== Homo sapiens G3BP2 – Ras GTPase-activating protein-binding protein 2 (entries 1 to 237 of 951) ==

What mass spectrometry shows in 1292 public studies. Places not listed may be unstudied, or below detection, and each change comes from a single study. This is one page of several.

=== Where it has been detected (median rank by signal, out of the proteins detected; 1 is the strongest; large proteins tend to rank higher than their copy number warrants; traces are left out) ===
stem cell-derived islets	no. 130 of 4700 (1 study)
HEL cells	no. 170 of 5500 (1 study)
lymphoma cell lines	no. 360 of 9100 (1 study)
pluripotent stem cell-derived neurons	no. 280 of 4100 (1 study)
SET-2 cells	no. 340 of 5900 (1 study)
hESC-derived organoids	no. 380 of 7200 (1 study)
iPSC-derived myoblasts	no. 370 of 5700 (1 study)
PL-21 cells	no. 380 of 5700 (1 study)
Ewing sarcoma cells	no. 420 of 7300 (1 study)
Hep3B2.1-7 cells	no. 410 of 6600 (1 study)
KG-1a cells	no. 390 of 6000 (1 study)
D283 Med cells	no. 500 of 9600 (1 study)
Mono-Mac-6 cells	no. 400 of 6000 (1 study)
BLM cells	no. 460 of 7700 (1 study)
MM6 cells	no. 400 of 5900 (1 study)
NT2 cells	no. 470 of 6100 (2 studies, 300 to 640)
WM239A cells	no. 510 of 7200 (1 study)
SKM-1 cells	no. 480 of 6000 (1 study)
BT-474 cells	no. 480 of 5800 (4 studies, 220 to 1500)
UT-7 cells	no. 500 of 5900 (1 study)
HEL92.1.7 cells	no. 500 of 5800 (1 study)
ERα-CALUX cells	no. 450 of 4700 (1 study)
neural retina	no. 190 of 810 (1 study)
VL-17A cells	no. 520 of 6100 (1 study)
EOL-1 cells	no. 510 of 5900 (1 study)
A549-ACE2 cells (Homo sapiens with Severe acute respiratory syndrome coronavirus 2)	no. 510 of 5700 (3 studies, 470 to 1400)
HLE-B3 cells	no. 480 of 4600 (1 study)
QBI-293 cells	no. 590 of 7000 (1 study)
neurons	no. 540 of 5800 (1 study)
MD55A3 cells	no. 620 of 7700 (1 study)
T24 cells	no. 540 of 5700 (3 studies, 520 to 700)
OCI-AML5 cells	no. 550 of 5900 (1 study)
SK-MEL-147 cells	no. 640 of 8000 (1 study)
OV81.2 cells	no. 610 of 7200 (1 study)
trophectoderm-like cells	no. 680 of 8600 (1 study)
A549-ACE2 cells (Homo sapiens with Severe acute respiratory syndrome-related coronavirus)	no. 560 of 5700 (1 study)
H1975 cells	no. 410 of 3000 (1 study)
SD-1 cells	no. 560 of 5700 (1 study)
cholangiocytes	no. 650 of 7500 (1 study)
bone marrow stromal stem cells	no. 460 of 3700 (1 study)
OPM-2 cells	no. 680 of 8100 (1 study)
PLB-985 cells	no. 580 of 5900 (1 study)
Expi293F cells	no. 440 of 3400 (1 study)
A-498 cells	no. 550 of 5300 (2 studies, 540 to 570)
kidney tubular epithelial cells	no. 730 of 9200 (1 study)
TEX cells	no. 630 of 6800 (1 study)
MEL202 R625G-DEG cells	no. 690 of 7900 (1 study)
Huh7 xenograft tumor (Homo sapiens with Mus musculus)	no. 520 of 4400 (1 study)
NBL-S cells	no. 490 of 3900 (1 study)
induced pluripotent stem cells	no. 660 of 7000 (20 studies, middle half 500 to 900)
EBC-1 cells	no. 560 of 5000 (2 studies, 510 to 620)
A549-ACE2 cells	no. 610 of 5700 (3 studies, 480 to 1200)
RD cells	no. 710 of 7700 (2 studies, 530 to 890)
H1944 cells	no. 420 of 2700 (1 study)
naive pluripotent stem cells	no. 530 of 4300 (1 study)
MOLM-13 cells	no. 620 of 5800 (3 studies, 600 to 700)
SW48 cells	no. 470 of 3400 (1 study)
telencephalic organoids	no. 630 of 5900 (1 study)
SIG-M5 cells	no. 640 of 5800 (1 study)
iPSC-derived dopaminergic neurons	no. 790 of 8800 (1 study)
H460 cells	no. 580 of 4800 (2 studies, 350 to 820)
pancreatic cancer cell lines	no. 500 of 3500 (1 study)
neural progenitor cells	no. 690 of 6500 (4 studies, 420 to 970)
MV4-11 cells	no. 700 of 6700 (5 studies, 390 to 2200)
OE33 cells	no. 580 of 4600 (2 studies, 540 to 620)
medulloblastoma tumor	no. 780 of 8300 (1 study)
LP-1 cells	no. 780 of 8100 (1 study)
pluripotent stem cells	no. 660 of 5600 (1 study)
OVCAR-3 cells	no. 770 of 7300 (3 studies, 360 to 1000)
NCI-H1975 cells	no. 670 of 5500 (2 studies, 560 to 770)
iPSC-derived midbrain progenitor cells	no. 740 of 6700 (1 study)
iPSC-derived neurons	no. 750 of 6800 (6 studies, 530 to 1100)
SU-DIPGXIII cells	no. 470 of 2600 (1 study)
pheochromocytoma cells	no. 560 of 3600 (1 study)
THP-1 cells (Homo sapiens with Semliki Forest virus)	no. 660 of 4900 (1 study)
AC16 cells	no. 750 of 6500 (2 studies, 270 to 1200)
22Rv1 cells	no. 660 of 5000 (8 studies, middle half 460 to 970)
ML-2 cells	no. 720 of 5800 (1 study)
NLF cells	no. 570 of 3600 (1 study)
H9 embryonic stem cells	no. 650 of 4600 (1 study)
HAP1 cells	no. 800 of 7000 (12 studies, middle half 660 to 890)
QH cells	no. 570 of 3500 (1 study)
iPSC-derived cortical neurons	no. 720 of 5500 (2 studies, 560 to 870)
double-positive cells	no. 740 of 5800 (1 study)
NB4 cells	no. 690 of 4900 (2 studies, 510 to 860)
NB1 cells	no. 890 of 8300 (2 studies, 510 to 1300)
cortical organoids	no. 680 of 4800 (5 studies, 250 to 840)
SK-MEL-2 cells	no. 800 of 6600 (1 study)
HMEC-1 cells	no. 570 of 3300 (1 study)
SK-N-SH cells (Homo sapiens with West Nile virus)	no. 560 of 3200 (1 study)
Huh-7 Lunet cells	no. 510 of 2700 (1 study)
DLD-1 cells	no. 620 of 3800 (9 studies, middle half 470 to 780)
HT-29 cells	no. 840 of 7100 (6 studies, 380 to 2100)
HK-2 cells	no. 680 of 4600 (2 studies, 520 to 840)
dermal microvascular endothelial cells	no. 820 of 6700 (2 studies, 210 to 1400)
midbrain organoids	no. 660 of 4400 (2 studies, 310 to 1000)
HCC827 cells	no. 680 of 4500 (2 studies, 670 to 690)
cortical plate	no. 510 of 2600 (1 study)
OE19 cells	no. 580 of 3200 (1 study)
SK-MEL-28 cells	no. 850 of 7000 (2 studies, 630 to 1100)
WaGa cells (Homo sapiens with Merkel cell polyomavirus)	no. 660 of 4200 (1 study)
LS180 cells	no. 1100 of 11000 (1 study)
bronchial epithelial cells (Homo sapiens with Severe acute respiratory syndrome coronavirus 2)	no. 760 of 5400 (1 study)
HMC3 cells	no. 930 of 8100 (2 studies, 870 to 990)
SCaBER cells	no. 760 of 5400 (1 study)
lentoid bodies	no. 970 of 8700 (1 study)
induced hepatocytes	no. 800 of 5900 (1 study)
neural stem cell spheroids	no. 540 of 2600 (1 study)
PeTa cells	no. 640 of 3700 (1 study)
cultured cancer cells	no. 960 of 8300 (1 study)
granulosa cells	no. 660 of 4000 (4 studies, 540 to 2200)
EGI-1 cells	no. 800 of 5800 (1 study)
Huh7 cells (Homo sapiens with MERS coronavirus)	no. 880 of 6900 (1 study)
MOLT-4 cells	no. 790 of 5600 (2 studies, 600 to 980)
embryonic stem cells	no. 890 of 7100 (6 studies, 360 to 1300)
bronchial epithelial cells (Homo sapiens with Severe acute respiratory syndrome-related coronavirus)	no. 780 of 5400 (1 study)
iPSC-derived astrocytes (Homo sapiens with JC polyomavirus)	no. 930 of 7600 (1 study)
KG-1 cells	no. 830 of 6000 (1 study)
colon cancer cells	no. 840 of 6100 (1 study)
urothelial cells (Homo sapiens with BK polyomavirus)	no. 940 of 7500 (1 study)
prostate cancer cells	no. 920 of 7100 (3 studies, 620 to 1500)
T-ALL cells	no. 750 of 4800 (2 studies, 600 to 910)
NCI-H838 cells	no. 610 of 3100 (1 study)
SK-BR-3 cells	no. 810 of 5600 (3 studies, 230 to 2900)
BJ-5ta cells	no. 880 of 6400 (1 study)
HEK293T cells	no. 790 of 5200 (47 studies, middle half 630 to 1200)
SW620 cells	no. 780 of 5000 (6 studies, 400 to 1400)
iPSC-derived cardiac cells	no. 910 of 6800 (1 study)
LM3 cells	no. 800 of 5300 (1 study)
HCT-15 cells	no. 850 of 5900 (2 studies, 590 to 1100)
GAMG cells	no. 930 of 7000 (2 studies, 850 to 1000)
cortical neurons	no. 520 of 2200 (1 study)
coronary artery endothelial cells	no. 700 of 3900 (4 studies, 370 to 840)
SK-N-SH cells (Homo sapiens with Japanese encephalitis virus)	no. 630 of 3200 (1 study)
MEG-01 cells	no. 960 of 7300 (2 studies, 900 to 1000)
A549 cells (Homo sapiens with Simian adenovirus Y25 with Severe acute respiratory syndrome coronavirus 2)	no. 900 of 6400 (1 study)
KGN cells	no. 720 of 4100 (3 studies, 490 to 1300)
RCC4 cells	no. 900 of 6300 (1 study)
TIG-3 cells	no. 920 of 6700 (1 study)
iPSC-derived endothelial cells	no. 930 of 6700 (1 study)
glioma stem cells	no. 950 of 7000 (3 studies, 690 to 5900)
SQ20B cells	no. 650 of 3200 (1 study)
hCMEC/D3 cells	no. 840 of 5500 (2 studies, 510 to 1200)
HPDE cells	no. 570 of 2500 (1 study)
SW480 cells	no. 920 of 6500 (9 studies, middle half 850 to 1200)
OV231 cells	no. 970 of 7200 (1 study)
N/TERT keratinocytes	no. 780 of 4700 (1 study)
urothelial cells	no. 990 of 7500 (1 study)
SaOS-2 cells	no. 960 of 7000 (1 study)
renal proximal tubular epithelial cells (Homo sapiens with BK polyomavirus)	no. 1000 of 7500 (1 study)
ChiPS4 cells	no. 720 of 3900 (1 study)
iPSC-derived cardiomyocytes	no. 890 of 6000 (7 studies, 600 to 1600)
A431/CCKBR cells	no. 690 of 3500 (1 study)
H4 cells	no. 830 of 5100 (1 study)
HPNE cells	no. 810 of 4900 (1 study)
NCI-H929 cells	no. 1100 of 8500 (1 study)
H1299 cells	no. 990 of 7300 (3 studies, 830 to 1300)
HEK293A cells	no. 770 of 4400 (1 study)
prostate cancer organoids	no. 980 of 7100 (1 study)
AC16 cells (Homo sapiens with Severe acute respiratory syndrome coronavirus 2)	no. 770 of 4400 (1 study)
Huh7 cells	no. 990 of 7200 (11 studies, middle half 800 to 1800)
MFM223 and MDA-MB-231 cells	no. 980 of 6900 (1 study)
SCC61 cells	no. 680 of 3300 (1 study)
Huh1 cells	no. 900 of 5900 (2 studies, 680 to 1100)
SH-SY5Y cells	no. 990 of 7100 (16 studies, middle half 700 to 1100)
HUVEC	no. 940 of 6300 (6 studies, 700 to 1400)
RS4;11 cells	no. 900 of 5800 (1 study)
gastric cancer cell lines	no. 1000 of 7500 (1 study)
hTERT RPE-1 cells	no. 1000 of 7100 (3 studies, 400 to 1400)
ECRF24 cells	no. 680 of 3300 (1 study)
RKO cells	no. 860 of 5200 (9 studies, middle half 720 to 1700)
renal proximal tubular epithelial cells	no. 1000 of 7500 (1 study)
BE(2)-C cells	no. 880 of 5400 (2 studies, 770 to 990)
brain organoids (Homo sapiens with Oropouche virus)	no. 860 of 5200 (1 study)
OCI-AML3 cells	no. 760 of 4100 (3 studies, 450 to 1400)
JeKo-1 cells	no. 890 of 5500 (1 study)
dentate gyrus	no. 840 of 4900 (1 study)
medulloblastoma	no. 1100 of 7700 (2 studies, 760 to 1300)
HFFF-TERT fibroblasts (Homo sapiens with Human betaherpesvirus 5)	no. 1000 of 7000 (2 studies, 880 to 1100)
glioblastoma cells	no. 960 of 6400 (5 studies, 460 to 1700)
BxPC-3 cells	no. 700 of 3300 (3 studies, 690 to 940)
OECM-1 cells	no. 990 of 6700 (1 study)
1321N1 cells	no. 1300 of 11000 (1 study)
low-grade serous ovarian carcinoma cell lines	no. 900 of 5500 (1 study)
PANC-1 and stellate cell co-culture	no. 570 of 2200 (1 study)
stem cell-derived cerebral organoids	no. 910 of 5600 (1 study)
bronchial epithelial cells	no. 740 of 3700 (3 studies, 550 to 1700)
DAOY cells	no. 940 of 5900 (2 studies, 810 to 1100)
MOLT-16 cells	no. 710 of 3400 (1 study)
LS174T cells	no. 840 of 4700 (2 studies, 420 to 1300)
451Lu cells	no. 770 of 4000 (1 study)
ME-1 cells	no. 930 of 5800 (1 study)
PNT1A cells	no. 900 of 5300 (1 study)
KARPAS-45 cells	no. 710 of 3400 (1 study)
A549 cells (Homo sapiens with Human adenovirus C serotype 5)	no. 920 of 5600 (1 study)
ACHN cells	no. 720 of 3400 (1 study)
GP2d cells	no. 980 of 6200 (1 study)
RC-K8 cells	no. 1100 of 7800 (1 study)
BT40 cells	no. 860 of 4600 (1 study)
HCT116 cells	no. 900 of 5100 (34 studies, middle half 650 to 1100)
cerebral organoids	no. 930 of 5400 (9 studies, middle half 780 to 1100)
brain endothelial cells	no. 1200 of 8500 (1 study)
RPE1 cells	no. 700 of 3000 (5 studies, 570 to 1100)
motor cortex	no. 700 of 3000 (1 study)
THP-1 cells (Homo sapiens with Mycobacterium marinum)	no. 710 of 3100 (1 study)
brainstem organoids	no. 700 of 3000 (1 study)
HGEK-16 gingival keratinocytes (Homo sapiens with Aggregatibacter actinomycetemcomitans)	no. 740 of 3300 (1 study)
OMM2.5 cells	no. 740 of 3400 (1 study)
A549 cells (Homo sapiens with Influenza B virus)	no. 940 of 5300 (1 study)
pancreatic stellate cells	no. 660 of 2600 (2 studies, 560 to 760)
enteroids	no. 1000 of 6300 (1 study)
A549 cells	no. 1000 of 6200 (30 studies, middle half 770 to 1200)
blastocyst	no. 980 of 5800 (1 study)
HFF-1 cells (Homo sapiens with Human betaherpesvirus 5)	no. 920 of 5100 (1 study)
PEER cells	no. 760 of 3400 (1 study)
luminal progenitor cells	no. 990 of 5800 (1 study)
HFF-1 cells (Homo sapiens with Monkeypox virus)	no. 720 of 3000 (1 study)
SK-N-SH cells	no. 750 of 3300 (1 study)
Ramos cells	no. 870 of 4500 (5 studies, 760 to 990)
HFF-1 cells	no. 890 of 4700 (4 studies, 680 to 970)
Jurkat cells	no. 1000 of 5900 (18 studies, middle half 660 to 1200)
SK-N-BE(2)-C cells	no. 900 of 4700 (1 study)
EA.hy926 cells	no. 1200 of 7900 (2 studies, 840 to 1500)
Ewing sarcoma xenograft tumors (Homo sapiens with Mus musculus)	no. 980 of 5600 (1 study)
hepatic stellate cells	no. 1100 of 6400 (1 study)
OVCAR-8 cells	no. 1000 of 6000 (3 studies, 1000 to 1200)
HBEC3-KT cells	no. 900 of 4600 (1 study)
SNU-423 cells	no. 1100 of 6600 (1 study)
Caki-2 cells	no. 760 of 3300 (1 study)
astrocytes (Homo sapiens with Human immunodeficiency virus 1 with Severe acute respiratory syndrome coronavirus 2)	no. 1000 of 5600 (1 study)
CuFi-5 cells	no. 810 of 3700 (1 study)
JJN-3 cells	no. 1200 of 8400 (1 study)
HGEK-16 gingival keratinocytes	no. 750 of 3100 (1 study)
HPB-ALL cells	no. 770 of 3200 (1 study)
LUHMES cells	no. 920 of 4700 (2 studies, 620 to 1200)
HGEK-16 gingival keratinocytes (Homo sapiens with Aggregatibacter aphrophilus)	no. 780 of 3300 (1 study)
UPMM2 cells	no. 740 of 3000 (1 study)